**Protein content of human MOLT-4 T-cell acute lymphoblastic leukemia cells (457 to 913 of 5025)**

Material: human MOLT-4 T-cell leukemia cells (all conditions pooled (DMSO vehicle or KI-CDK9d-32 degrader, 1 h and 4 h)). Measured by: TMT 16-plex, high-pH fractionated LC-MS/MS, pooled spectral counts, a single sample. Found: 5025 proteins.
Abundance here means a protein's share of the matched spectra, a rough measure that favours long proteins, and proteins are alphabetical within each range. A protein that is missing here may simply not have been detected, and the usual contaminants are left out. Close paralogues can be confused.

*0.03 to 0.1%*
  AARS2
  ABCD3
  ABCF2
  ACADM
  ACAT1
  ACO1
  ACO2
  ACP1
  ACSL3
  ACTR1A
  ACTR2
  ADNP
  ADSL
  ADSS2
  AHCYL1
  AHSA1
  AIFM1
  AIMP1
  AIP
  AKR1A1
  AKR1B1
  ALDOC
  ALYREF
  ANP32B
  ANXA11
  ANXA5
  ANXA7
  AP2A1
  AP2B1
  APEH
  APEX1
  API5
  ARCN1
  ARF3
  ARID1A
  ARPC2
  ASS1
  ATP2A3
  ATP5PD
  ATP5PO
  ATP6V1A
  ATP6V1B2
  BAZ1A
  BCAS2
  BCAT1
  BLMH
  BUB3
  BZW1
  C9orf78
  CACYBP
  CAPRIN1
  CAPZB
  CAT
  CCAR1
  CCDC124
  CDC37
  CDK1
  CDKN2AIP
  CELF2
  CHAMP1
  CHCHD3
  CLASP1
  CLASP2
  CLIC1
  CLUH
  CMTR1
  CNP
  COPG1
  CPNE1
  CPSF1
  CRABP1
  CS
  CSNK2A1
  CTCF
  CTNNBL1
  CTSD
  CYFIP2
  CYRIB
  DDX19A
  DDX24
  DDX39B
  DECR1
  DEF6
  DEK
  DHFR
  DHX16
  DHX30
  DHX36
  DIDO1
  DNAJB1
  DNAJC8
  DNAJC9
  DPP3
  DTYMK
  DYNC1LI1
  EEA1
  EHD1
  EIF1AY
  EIF2A
  EIF2AK2
  EIF2S3
  EIF3B
  EIF3E
  EIF3H
  EIF3I
  EIF3L
  EIF4A3
  EIF5
  EIF5A
  ELAVL1
  ERP29
  ESD
  ETFB
  FAM120A
  FARSA
  FDFT1
  FKBP5
  FLII
  FMNL1
  FNBP1
  FXR1
  G3BP2
  GATAD2A
  GATAD2B
  GEMIN5
  GFPT1
  GIGYF2
  GLG1
  GLO1
  GLOD4
  GMFG
  GNAI2
  GNB2
  GOLGA3
  GPS1
  GRSF1
  GSPT1
  H1-5
  H2AC20
  HAT1
  HBS1L
  HDAC1
  HDGFL2
  HELLS
  HK2
  HMGB3
  HMGCS1
  HNRNPA0
  HSD17B4
  HTATSF1
  IDH1
  IDH3A
  IK
  ITGA4
  ITGB2
  JPT2
  KDM1A
  KDM3B
  KIF11
  KIF22
  KIF2A
  KPNA2
  LBR
  LCK
  LEF1
  LGALS3BP
  LIG3
  LMNB2
  LRBA
  LRRC40
  LRRC59
  LSS
  LTA4H
  LUC7L3
  LZTFL1
  MACROH2A1
  MAP1A
  MARS1
  ME2
  METAP2
  MRPL12
  MTA1
  MTAP
  MTHFD1L
  MTREX
  MYCBP2
  MYO1G
  NACA
  NAMPT
  NAPA
  NARS1
  NAT10
  NCAPD2
  NCOA5
  NCOR2
  NDUFS3
  NEDD8
  NEK9
  NHERF1
  NIPBL
  NMT1
  NOLC1
  NPLOC4
  NSD2
  NSF
  NUCB2
  NUDT21
  NUP133
  NUP205
  NUP210
  NUP214
  NUP50
  NUP54
  NXF1
  OAT
  OGFR
  OLA1
  OPA1
  PAFAH1B1
  PAPSS1
  PARK7
  PC
  PCNP
  PDHA1
  PDHB
  PDIA6
  PEBP1
  PGM1
  PGM2
  PHF6
  PML
  PNP
  POGZ
  POLA1
  POLDIP3
  PPIB
  PPID
  PPIH
  PPM1G
  PPP1CA
  PPP1R7
  PPP5C
  PRDX2
  PREP
  PRKAR1A
  PRKCA
  PRKCSH
  PRMT1
  PRP4K
  PRPF19
  PRPF3
  PRPF4
  PRPS2
  PRRC2A
  PSAT1
  PSMA2
  PSMA5
  PSMB4
  PSMC4
  PSMC5
  PSMD12
  PSMD13
  PSMD14
  PSMD4
  PSME1
  PSME3
  PSPC1
  PTMA
  PYGB
  QARS1
  RAB5C
  RAB7A
  RAD21
  RAD50
  RAE1
  RAN
  RANBP1
  RANGAP1
  RAP1GDS1
  RBBP4
  RBM10
  RBM15
  RBM17
  RBM26
  RBM39
  RBM4
  RECQL
  RFC1
  RFC4
  RIF1
  RNASEH2A
  RNF20
  RNF40
  RNH1
  RPAP3
  RPIA
  RPL10
  RPL10A
  RPL11
  RPL12
  RPL13
  RPL13A
  RPL14
  RPL18A
  RPL21
  RPL23
  RPL23A
  RPL34
  RPL35A
  RPL6
  RPL7
  RPL9
  RPLP0
  RPLP2
  RPS11
  RPS12
  RPS13
  RPS14
  RPS15
  RPS15A
  RPS16
  RPS18
  RPS21
  RPS23
  RPS24
  RPS25
  RPS28
  RPS5
  RPS7
  RPS8
  RPS9
  RRM2
  RTRAF
  RUFY1
  RUNX1
  SAE1
  SAFB
  SAP18
  SARNP
  SARS1
  SART3
  SCRIB
  SDHA
  SEC16A
  SEC24C
  SEC31A
  SEPTIN1
  SEPTIN2
  SEPTIN6
  SET
  SF1
  SF3A2
  SF3A3
  SIN3A
  SLC25A3
  SLTM
  SMARCC2
  SMU1
  SNRPA1
  SNRPD2
  SNRPD3
  SNW1
  SNX6
  SOD1
  SORD
  SRI
  SRP14
  SRP54
  SRP9
  SRSF10
  SRSF3
  SRSF7
  SRSF9
  SSB
  SSBP1
  SSRP1
  STAG2
  STAT3
  STAT5A
  STK26
  STOML2
  STRAP
  SUB1
  SUPT5H
  SYMPK
  SYNE2
  TAF15
  TARDBP
  TBCD
  THEMIS
  THOC2
  THOP1
  TIA1
  TIMM44
  TOMM70
  TPD52L2
  TPT1
  TRRAP
  TTLL12
  TUBB4B
  TXLNA
  TYMS
  U2AF1
  U2AF2
  U2SURP
  UBA6
  UBAP2L
  UBE2O
  UBE2V1
  UBE3A
  UBQLN1
  UBR5
  UBR7
  UCHL5
  UGP2
  UNC45A
  UQCRC1
  UQCRC2
  USP10
  USP14
  USP39
  VAT1
  VAV1
  VDAC1
  VDAC2
  VDAC3
  VPS35
  WNK1
  XAB2
  XPO5
  YWHAG
  YWHAH
  ZC3H11A
  ZFR
  ZNF638

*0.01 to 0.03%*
  ADRM1
  AQR
  ARHGDIA
  CBX5
  CD2AP
  CHORDC1
  CMPK1
  FANCI
  FUS
  GRB2
  HDAC4
  HSPA4L
  NCAPG
  NDUFA10
  NSFL1C
  PACSIN2
  PCBP2
  PSMD11
  PSMD6
  SUCLA2
  ZC3H13
  ZMYM3